Gm20431 (Predicted gene 20431) in Mus musculus

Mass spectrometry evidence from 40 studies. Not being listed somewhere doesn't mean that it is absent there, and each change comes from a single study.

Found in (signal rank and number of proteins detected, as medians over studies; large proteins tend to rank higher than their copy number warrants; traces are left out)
* neocortex | no. 310 of 5100 (1 study)
* bEnd.3 cells | no. 500 of 5600 (1 study)
* muscle | no. 450 of 3500 (1 study)
* blood basophils | no. 480 of 3700 (1 study)
* somites | no. 690 of 7500 (1 study)
* thoracic aorta | no. 720 of 7900 (1 study)
* anterior presomitic mesoderm | no. 720 of 7500 (1 study)
* thalamus | no. 820 of 8800 (1 study)
* lineage-negative bone marrow cells | no. 550 of 4000 (1 study)
* posterior presomitic mesoderm | no. 770 of 7400 (1 study)
* blood progenitor cells | no. 820 of 8300 (1 study)
* splenic red pulp macrophages | no. 760 of 6400 (1 study)
* peritoneal macrophages | no. 790 of 6800 (1 study)
* lens fiber cells | no. 480 of 2300 (1 study)
* Th2 cells | no. 840 of 7100 (1 study)
* forebrain | no. 910 of 7600 (1 study)
* embryonic cerebral cortex | no. 780 of 5300 (1 study)
* preosteoclasts | no. 800 of 5600 (1 study)
* lymph node T cells | no. 980 of 7000 (1 study)
* AML12 cells | no. 770 of 4100 (1 study)
* fibroblasts | no. 1100 of 7900 (1 study)
* bone marrow inflammatory monocytes | no. 1100 of 6700 (1 study)
* bone marrow-derived macrophages (Mus musculus with Mycobacterium avium) | no. 660 of 2100 (1 study)
* kidney (Mus musculus with Mouse kidney parvovirus) | no. 670 of 2100 (1 study)
* reticulocytes | no. 680 of 2000 (1 study)
* osteoclasts | no. 980 of 3400 (1 study)
* lung fibroblasts | no. 1400 of 7100 (1 study)
* induced regulatory T cells | no. 1100 of 3800 (1 study)
* ML-1 cells | no. 1900 of 7000 (1 study)
* MH22a cells | no. 2800 of 6300 (1 study)
* LLC cells | no. 2700 of 5500 (1 study)
* B16 cells | no. 2700 of 5600 (1 study)
* B cells | no. 3600 of 7500 (1 study)
* blood myeloid cells | no. 3500 of 6000 (1 study)
* Th17 cells | no. 3700 of 6000 (1 study)

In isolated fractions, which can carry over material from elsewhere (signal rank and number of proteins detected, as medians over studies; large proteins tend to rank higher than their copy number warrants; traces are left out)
* striatum, synaptosomes | no. 560 of 7800 (1 study)
* MH-S cells, extracellular vesicles | no. 780 of 4300 (1 study)
* pancreas, soluble fraction | no. 840 of 4000 (1 study)
* embryonic fibroblasts, membranes | no. 1100 of 3700 (1 study)
* brain microvessels, microvascular fragments | no. 1800 of 9100 (1 study)
* cerebral cortex, synaptoneurosomes | no. 2600 of 8600 (1 study)

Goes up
* interferon gamma vs untreated — cultured Kras-driven mouse cancer cells (PMXS vector control line) — 1.3-fold (n=3)
* CD3/CD28 stimulation for 48 h vs not stimulated, Foxk1 knockout — CD8+ T cells from wild-type mice — 2-fold (n=4)

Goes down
* angiotensin II infusion vs saline — aorta segments of adult male Ldlr-/- mice — 1.7-fold (n=48)
* tirapazamine-resistant subline (kept in 5 µM tirapazamine) vs parental line — mouse MH22a hepatoma cells — 1.3-fold (n=3)